## PP_4147 (Peptide ABC transporter, periplamic peptide-binding protein), Pseudomonas putida

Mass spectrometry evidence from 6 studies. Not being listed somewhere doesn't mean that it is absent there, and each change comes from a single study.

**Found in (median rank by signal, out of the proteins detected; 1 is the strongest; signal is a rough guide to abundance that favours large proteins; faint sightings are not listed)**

- cultured cells: #930 of 1900 (6 studies, 660 to 1200)

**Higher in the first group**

- gacA deletion vs parent strain [engineered Pseudomonas putida KT2440 strain 2162 cells]: 2-fold (n=4)

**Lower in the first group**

- 48 h vs 8 h in deepwell plates [Pseudomonas putida KT2440 engineered strain 2595]: 1.9-fold (n=3)